Title: HSPE1 (10 kDa heat shock protein, mitochondrial) in Equus caballus

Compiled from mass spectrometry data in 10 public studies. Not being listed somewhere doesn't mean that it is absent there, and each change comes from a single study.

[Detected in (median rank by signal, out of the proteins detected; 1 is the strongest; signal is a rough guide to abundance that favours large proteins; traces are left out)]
- right atrium [no. 120 of 3900 (2 studies, 50 to 180)]
- left atrium [no. 120 of 3800 (2 studies, 48 to 200)]
- left ventricle [no. 120 of 3600 (2 studies, 41 to 210)]
- endometrium [no. 110 of 2000 (1 study)]
- right ventricle [no. 190 of 4600 (1 study)]
- sperm [no. 66 of 190 (2 studies, 59 to 72)]
- deep digital flexor tendon [no. 340 of 3900 (1 study)]
- common digital extensor tendon [no. 340 of 3800 (1 study)]
- dental pulp [no. 160 of 880 (1 study)]
- superficial digital flexor tendon [no. 380 of 4600 (1 study)]
- yolk sac fluid [no. 150 of 660 (1 study)]
- articular cartilage [no. 580 of 3000 (1 study)]
- myofibroblasts [no. 940 of 3200 (1 study)]